SMOC1 – SPARC-related modular calcium-binding protein 1, Homo sapiens

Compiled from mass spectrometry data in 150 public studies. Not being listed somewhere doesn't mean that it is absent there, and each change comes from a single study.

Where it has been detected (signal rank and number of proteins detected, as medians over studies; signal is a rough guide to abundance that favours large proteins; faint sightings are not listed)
- inner annulus fibrosus; no. 100 of 970 (1 study)
- NP/inner annulus fibrosus; no. 110 of 990 (1 study)
- nucleus pulposus; no. 110 of 830 (1 study)
- intervertebral disc; no. 150 of 1400 (1 study)
- outer annulus fibrosus; no. 200 of 1500 (1 study)
- articular cartilage; no. 510 of 3800 (2 studies, 160 to 860)
- synovial membrane; no. 1100 of 7000 (1 study)
- pancreatic neuroendocrine neoplasm; no. 1100 of 7000 (1 study)
- aortic valve; no. 980 of 3800 (1 study)
- cerebrospinal fluid; no. 530 of 1000 (12 studies, middle half 420 to 570)
- KM12SM cells; no. 1600 of 6700 (1 study)
- mitral valve; no. 850 of 1900 (2 studies, 540 to 1200)
- sperm; no. 1200 of 3300 (8 studies, middle half 1100 to 1300)
- midbrain organoids; no. 1800 of 6300 (1 study)
- KM12C cells; no. 1800 of 6800 (1 study)
- colorectal tumor; no. 2300 of 10000 (1 study)
- aqueous humor; no. 890 of 1500 (2 studies, 580 to 1200)
- skeletal muscle; no. 1800 of 5100 (1 study)
- A549-hACE2 cells; no. 2000 of 6700 (1 study)
- brain; no. 2000 of 5700 (2 studies, 1500 to 2500)
- testis; no. 2100 of 5700 (1 study)
- sonicate fluid; no. 1500 of 2700 (1 study)
- neural stem cell spheroids; no. 1500 of 2600 (1 study)
- A549-hACE2 cells (Homo sapiens with Severe acute respiratory syndrome coronavirus 2); no. 2300 of 6700 (1 study)
- thoracic aorta; no. 2400 of 6800 (1 study)
- 3D bone model; no. 1800 of 3300 (1 study)
- prostate; no. 1600 of 2500 (3 studies, 1400 to 4600)
- meninges; no. 1700 of 3100 (1 study)
- KM12L4a cells; no. 2400 of 5600 (1 study)
- mesenchymal stem cells; no. 2700 of 6800 (1 study)
- cartilage chondrocytes; no. 1800 of 3100 (1 study)
- liver spheroids; no. 2700 of 5900 (1 study)
- cerebral organoids; no. 2800 of 6100 (3 studies, 790 to 5400)
- medulloblastoma; no. 3300 of 8200 (1 study)
- medulloblastoma tumor; no. 3300 of 8300 (1 study)
- hippocampal graft (Homo sapiens with Mus musculus); no. 3200 of 7600 (1 study)
- femoral artery; no. 2300 of 3600 (1 study)
- SiHa cells (Homo sapiens with Human papillomavirus type 16); no. 2500 of 3900 (1 study)
- KM12 cells; no. 3000 of 5500 (2 studies, 1500 to 4400)
- hippocampus; no. 2800 of 4700 (2 studies, 2300 to 3300)
- pheochromocytoma cells; no. 2400 of 3600 (1 study)
- telencephalic organoids; no. 3300 of 5900 (1 study)
- cortical organoids; no. 3200 of 5400 (2 studies, 3000 to 3300)
- 22Rv1 cells; no. 3600 of 6200 (2 studies, 3500 to 3600)
- differentiated neural progenitor cells; no. 3600 of 5900 (1 study)
- CA1 region of hippocampus; no. 3400 of 5300 (1 study)
- cerebral cortex; no. 3700 of 6100 (2 studies, 3100 to 4300)
- entorhinal cortex; no. 3300 of 4800 (1 study)
- LGG275 astrocytoma cells; no. 3500 of 5300 (1 study)
- GSC456 glioblastoma stem cells; no. 4000 of 7000 (1 study)
- HEK293 cells; no. 4000 of 7100 (3 studies, 4000 to 5200)
- A549 cells; no. 3900 of 6400 (4 studies, 760 to 4100)
- luminal progenitor cells; no. 3700 of 5800 (1 study)
- NCI-H1568 cells; no. 4200 of 7200 (1 study)
- metastatic pancreatic ductal adenocarcinoma tumor; no. 4200 of 7000 (1 study)
- HepG2 cells; no. 4900 of 7700 (3 studies, 4400 to 5600)
- iPSC-derived astrocytes (Homo sapiens with JC polyomavirus); no. 4800 of 7600 (1 study)
- articular chondrocytes; no. 4800 of 7200 (1 study)
- prefrontal cortex; no. 5400 of 8500 (1 study)
- embryoid bodies; no. 5700 of 9000 (1 study)
- D283 Med cells; no. 6500 of 9600 (1 study)

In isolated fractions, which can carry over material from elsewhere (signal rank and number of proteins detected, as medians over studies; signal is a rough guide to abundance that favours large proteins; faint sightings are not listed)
- NCI-H2081 cells, culture medium; no. 61 of 1400 (1 study)
- colorectal cancer organoids, culture medium; no. 110 of 3700 (1 study)
- UM-UC-3 cells, extracellular matrix; no. 55 of 650 (1 study)
- cerebral organoids, extracellular vesicles; no. 100 of 1300 (1 study)
- A549 cells, culture medium; no. 120 of 1400 (3 studies, 63 to 370)
- KM12L4a cells, culture medium; no. 210 of 2700 (1 study)
- articular cartilage explants, culture medium; no. 100 of 460 (1 study)
- HEK293 cells, culture medium; no. 210 of 1900 (2 studies, 180 to 240)
- HEK293T cells, culture medium; no. 200 of 1600 (1 study)
- NB-19 cells, culture medium; no. 180 of 750 (1 study)
- Kelly cells, culture medium; no. 170 of 690 (1 study)
- lung cancer cell lines, culture medium; no. 470 of 4100 (1 study)
- T128 cells, cell surface; no. 400 of 2800 (1 study)
- cerebrospinal fluid, bead-enriched fraction; no. 300 of 1500 (1 study)
- keratinocytes, culture medium; no. 270 of 1200 (1 study)
- HBEC34-KT cells, culture medium; no. 300 of 1400 (1 study)
- HEK293T cells, extracellular vesicles; no. 420 of 2300 (4 studies, 310 to 450)
- iPSC-derived astrocytes, culture medium; no. 500 of 3100 (1 study)
- HCC4018 cells, culture medium; no. 360 of 1500 (1 study)
- L363 cells, cell surface; no. 710 of 3000 (1 study)
- cancer-associated fibroblasts, culture medium; no. 1200 of 4100 (1 study)

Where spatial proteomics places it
- plasma membrane; HEK293 cells, A549 cells
- nucleus (UniProt gives secreted and extracellular space); NCI-H727 cells
- cytosol, including cytoskeleton (UniProt gives secreted and extracellular space); HCC827 cells

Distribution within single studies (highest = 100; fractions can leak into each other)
- HCC1143 cells 100, SUM149PT cells 55, HCC38 cells 33, BT-20 cells 31, down to T47D cells 24
- HCC2157 cells 100, HCC1937 cells 44, HCC1599 cells 44, SUM185PE cells 41, down to BT-549 cells 26
- NCI-H1437 cells culture medium 100, NCI-H1975 cells culture medium 1, NCI-H23 cells culture medium 1

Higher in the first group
- myelomeningocele vs healthy fetuses [amniotic fluid supernatant from human fetal pregnancies]: 2.3-fold (n=18)
- Alzheimer's disease vs age-matched controls [angular gyrus of human brain, sarkosyl-insoluble fraction]: 2.4-fold (n=44)
- SARS-CoV infection vs mock, both vehicle-treated [primary normal human bronchial epithelial cells (NHBE) grown in culture]: 2.6-fold (n=6)
- ancestral SARS-CoV-2 (7 days) vs UV-inactivated ancestral virus [human Calu-3 lung adenocarcinoma cells]: 1.5-fold (n=3)
- ancestral SARS-CoV-2 (7 days) vs not infected [human Calu-3 lung adenocarcinoma cells]: 1.5-fold (n=3)
- alpha variant SARS-CoV-2 (7 days) vs not infected [human Calu-3 lung adenocarcinoma cells]: 2.2-fold (n=3)
- development group (neonates and infants) vs children and adults [brain microvessels isolated from post-mortem human cortex]: 5-fold (n=10)
- day 43 vs day 0 of differentiation [human cerebral organoids derived from stem cells]: 1.5-fold (n=4)
- day 70 vs day 0 of differentiation [human cerebral organoids derived from stem cells]: 1.7-fold (n=4)
- day 120 vs day 0 of differentiation [human cerebral organoids derived from stem cells]: 2.6-fold (n=4)
- cortical organoids (IDMA medium) vs undifferentiated iPSCs [10-week cortical organoids differentiated from human induced pluripotent stem cells vs human induced pluripotent stem cells (UCLiOO017-A-1 line)]: quantified only in IDMA organoid (n=3)
- cortical organoids (BrainPhys medium) vs undifferentiated iPSCs [10-week cortical organoids differentiated from human induced pluripotent stem cells vs human induced pluripotent stem cells (UCLiOO017-A-1 line)]: quantified only in BrainPhys organoid (n=3)
- embryoid body differentiation vs undifferentiated stem cells [embryoid bodies differentiated from human H9 embryonic stem cells vs human H9 embryonic stem cells]: 2.5-fold (n=3)
- embryoid body differentiation vs undifferentiated stem cells [embryoid bodies differentiated from human HS980 embryonic stem cells vs human HS980 embryonic stem cells]: 1.5-fold (n=3)
- cerebral amyloid angiopathy vs non-demented controls (Braak 0-3) [frontal cortex tissue homogenates from human donors]: 1.9-fold (n=5)
- day 14 of neuronal induction vs undifferentiated iPSCs [human iPSC-derived cells carrying doxycycline-inducible NGN2, cultured feeder-free]: quantified only in Day 14 neurons (n=3)
- TGF-β1 (48 h) vs untreated [culture medium of human kidney PDGFRβ+ mesenchymal cells]: 1.7-fold (n=3)
- large cell neuroendocrine carcinoma vs adenocarcinoma [early-stage non-small cell lung cancer tumours]: 3.2-fold (n=10)
- YKL-06-102 (24 h) vs DMSO [human MM.1S multiple myeloma cells]: 1.6-fold (n=2)
- day 21 neural stem cells vs day 0 iPSCs [3D neural stem cell spheroids derived from human SBAD2 iPSCs by neural induction vs human SBAD2 induced pluripotent stem cells]: quantified only in D21 control (n=5)
- crenolanib vs PDGFB [conditioned medium of human pancreatic stellate cells]: 1.7-fold (n=3)
- day 3 vs day 0 of neuronal induction, 2D culture [human ReNcell neural stem cells differentiated into neurons]: 2.6-fold (n=2)
- day 8 vs day 0 of neuronal induction, 2D culture [human ReNcell neural stem cells differentiated into neurons]: 4.5-fold (n=2)
- day 18 vs day 0 of neuronal induction, 2D culture [human ReNcell neural stem cells differentiated into neurons]: 2.8-fold (n=2)
- day 3 vs day 0 of neuronal induction, 3D culture [human ReNcell neural stem cells differentiated into neurons]: 5.6-fold (n=2); this study has 2 more such comparisons
- heterozygous USP7 knockout vs wild type, differentiated [human SH-SY5Y neuroblastoma cells]: 1.9-fold (n=3)
- differentiated vs undifferentiated, wild type [human SH-SY5Y neuroblastoma cells]: quantified only in Diff WT (n=3)
- early-onset Alzheimer's disease vs age-matched cognitively unimpaired younger controls [post-mortem middle temporal lobe grey matter from human donors]: 3.8-fold (n=11)
- late-onset Alzheimer's disease vs age-matched cognitively unimpaired older controls [post-mortem middle temporal lobe grey matter from human donors]: 1.8-fold (n=31)
- reconditioning with whole blood vs decellularized [tissue-engineered human veins]: 1.3-fold (n=15)

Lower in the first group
- influenza A virus infection (18 h) vs mock [human A549 cells]: 2.5-fold (n=3)
- inflammatory cytokines (TNF-alpha, IL-6, sIL-6R) vs untreated [culture medium of human articular cartilage explants]: 2.7-fold (n=3, technical repeats)
- CHIR99021 plus IFN-gamma vs untreated [concentrated conditioned medium of human bone marrow-derived multipotent stromal cells cultured in serum-free medium]: 2.3-fold (n=4)
- subarachnoid hemorrhage vs control [cerebrospinal fluid from human patients]: 2.5-fold (n=4)
- KRAS G12D vs wild-type KRAS expression [human HEK293 Flp-In T-REx cells with tetracycline-induced KRAS-APEX2 fusion]: 1.6-fold (n=3)
- KRAS G13D vs wild-type KRAS expression [human HEK293 Flp-In T-REx cells with tetracycline-induced KRAS-APEX2 fusion]: 2-fold (n=3)
- doxycycline-induced SPG7 E409Q vs uninduced (DMSO) [human HEK cells with inducible His-tagged SPG7]: 1.6-fold (n=5)
- MG132 vs DMSO in complete medium [human HEK293T cells]: 7.7-fold (n=4)
- MARCHF6 knockout vs non-targeting control [human HEK293T cells]: 1.4-fold (n=3)
- 10 µM tebufenpyrad (24 h) vs DMSO solvent control [culture medium of differentiated human HepaRG cells]: 7.9-fold (n=3)
- 10 µM tebufenpyrad vs DMSO solvent control, 4 h [culture medium of differentiated human HepaRG cells]: 2.5-fold (n=3)
- 10 µM tebufenpyrad vs DMSO solvent control, 24 h [culture medium of differentiated human HepaRG cells]: 2.8-fold (n=3)
- diclofenac plus interleukin-6 vs interleukin-6 alone [human HepG2 hepatoma cells]: 2.4-fold (n=3)
- diclofenac vs DMSO vehicle [human HepG2 hepatoma cells]: 2.2-fold (n=3)
- iPSC 201B7 vs parental dermal fibroblasts [human induced pluripotent stem cells 201B7 vs human dermal fibroblasts HDF1388 in culture]: quantified only in Fibroblasts (n=3)
- JC polyomavirus infection (day 21) vs mock infection [small extracellular vesicles from the supernatant of human iPSC-derived astrocytes]: 7.7-fold (n=4)
- JC polyomavirus infection (day 28) vs mock infection [small extracellular vesicles from the supernatant of human iPSC-derived astrocytes]: 36-fold (n=4)
- lymphocyte-rich hepatocellular carcinoma vs adjacent normal tissue [formalin-fixed paraffin-embedded liver tissue from patients with hepatocellular carcinoma]: 1.7-fold (n=13)
- MALAT1 knockdown vs negative control [human LM3 hepatocellular carcinoma cells]: quantified only in control (n=3)
- TR-57 (150 nM, 48 h) vs DMSO vehicle [human MDA-MB-231 triple-negative breast cancer cells]: 1.9-fold (n=11)
- IFN-γ (24 h) vs no IFN-γ, both with negative control siRNA [human NCI-H1944 lung adenocarcinoma cells]: 1.4-fold (n=3)
- IFN-γ (48 h) vs no IFN-γ, both with negative control siRNA [human NCI-H1944 lung adenocarcinoma cells]: 1.5-fold (n=3)
- IFN-γ (24 h) vs no IFN-γ, both with PTP4A1 siRNA [human NCI-H1944 lung adenocarcinoma cells]: 1.4-fold (n=3)
- prostate cancer (all five grades pooled) vs benign prostatic hyperplasia [prostate tissue from men after radical prostatectomy]: 3.7-fold (n=5)
- 12 h after enzymatic dissociation vs undissociated monolayer [human induced pluripotent stem cell-derived retinal pigment epithelium monolayers]: 2.5-fold (n=3)
- 48 h after enzymatic dissociation vs undissociated monolayer [human induced pluripotent stem cell-derived retinal pigment epithelium monolayers]: 2.5-fold (n=3)
- CPSF6 knockdown vs non-silencing control, both at 37 °C [human U-2 OS osteosarcoma cells]: 2.2-fold (n=4)
- CPSF6 knockdown vs non-silencing control, both at 39 °C [human U-2 OS osteosarcoma cells]: 2.1-fold (n=4)
- 32 °C vs 37 °C in non-silencing control cells [human U-2 OS osteosarcoma cells]: quantified only in control 37 °C (n=4)
- 32 °C vs 37 °C in CPSF6 knockdown cells [human U-2 OS osteosarcoma cells]: quantified only in CPSF6 KD 37 °C (n=4)

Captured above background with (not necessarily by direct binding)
- GFP-NRBP1 pull-down vs wild-type cells (no GFP), both treated with 0.5 M sorbitol for 30 min [anti-GFP pull-downs from human HEK293 cells]: 2.9-fold (n=5, technical repeats)
- biotinylated glycoproteins vs non-biotinylated background, parental cells [culture medium of human 293T cells]: 4.7-fold (n=4)
- biotinylated glycoproteins vs non-biotinylated background, TECPR2 mutant cells [culture medium of human 293T cells]: 4.8-fold (n=4)
- NUDT5 Y74F-3xFlag pull-down vs untagged control pull-down [anti-FLAG pull-downs from human HEK293T cells]: 2-fold (n=3, technical repeats)

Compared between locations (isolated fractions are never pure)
- CAF secretome vs colorectal cancer cell secretome [Homo sapiens culture medium]: 1.5-fold higher (n=9)
- exomeres vs extracellular vesicle pellet, 2D culture [conditioned medium of human DiFi colorectal cancer cells]: 7.4-fold higher (n=3)
- supermeres vs extracellular vesicle pellet, 2D culture [conditioned medium of human DiFi colorectal cancer cells]: 8.3-fold higher (n=3)
- exomeres vs extracellular vesicle pellet, 3D culture [conditioned medium of human DiFi colorectal cancer cells]: 3.6-fold higher (n=3)
- subacromial bursa vs supraspinatus tendon [Homo sapiens]: 4.1-fold lower (n=7)